Title: Heat shock protein family D (Hsp60) member 1 (HSPD1), Chlorocebus sabaeus

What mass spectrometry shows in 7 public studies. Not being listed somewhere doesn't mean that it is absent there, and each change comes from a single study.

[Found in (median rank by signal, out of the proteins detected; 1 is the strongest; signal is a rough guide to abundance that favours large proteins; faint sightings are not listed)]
• Vero E6 cells (Chlorocebus sabaeus with Severe acute respiratory syndrome coronavirus 2); no. 13 of 2900 (6 studies, 7 to 50)
• COS-7 cells; no. 44 of 7900 (1 study)
• Vero E6 cells; no. 180 of 5100 (2 studies, 62 to 300)